Pseudomonas putida PP_4377 Flagellin FlaG

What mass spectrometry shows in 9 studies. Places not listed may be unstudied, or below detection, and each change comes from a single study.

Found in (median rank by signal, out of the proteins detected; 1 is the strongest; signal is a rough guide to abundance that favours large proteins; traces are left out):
- cultured cells	#930 of 2100 (8 studies, middle half 890 to 1000)

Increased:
- Pseudomonas putida KT2440 CRISPRi strains engineered for isoprenol production; CRISPRi PP_0751+PP_1317 vs control strain: 3.5× (n=3)

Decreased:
- engineered Pseudomonas putida KT2440 strain 2162 cells; fleQ deletion vs parent strain: quantified only in parent 2162 (n=4)
- Pseudomonas putida KT2440 strain HGL0496 cultured in M9 glucose medium; isoprenol vs no isoprenol: 2.5× (n=3)
- Pseudomonas putida KT2440 strain HGL0500 cultured in M9 glucose medium; isoprenol vs no isoprenol: 3.2× (n=3)
- Pseudomonas putida KT2440 engineered strain 2595; 24 h vs 8 h in tubes: 3.4× (n=3)
- Pseudomonas putida KT2440 engineered strain 2595; 48 h vs 8 h in tubes: 8.1× (n=3)
- Pseudomonas putida KT2440 isoprenol-producing CRISPRi strains; CRISPRi of PP_0813, PP_0815, PP_1317 vs control strain: 4.3× (n=3)
- Pseudomonas putida KT2440 CRISPRi strains engineered for isoprenol production; CRISPRi PP_0368+PP_0751+PP_0812 vs control strain: quantified only in control (n=3)
- Pseudomonas putida KT2440 CRISPRi strains engineered for isoprenol production; CRISPRi PP_0751+PP_0815+PP_4189 vs control strain: 4.1× (n=3)
- Pseudomonas putida KT2440 CRISPRi strains engineered for isoprenol production; CRISPRi PP_0813+PP_0814+PP_0815 vs control strain: 7× (n=3)
- Pseudomonas putida KT2440 cells in early exponential growth; 30 mM NaF vs no NaF in PP_3125 deletion: 2.1× (n=3)
- Pseudomonas putida KT2440 cells in early exponential growth; 0.2 mM NaF vs no NaF in crcB deletion: 1.9× (n=3)
- Pseudomonas putida KT2440 cells; 0.5 uM PQQ vs DMSO, start-phase culture: 1.6× (n=4)
- rhamnolipid-producing Pseudomonas putida JAG1 (KT2440 derivative) cells grown in M9 mineral medium; acetate vs glucose as sole carbon source: 2.6× (n=5)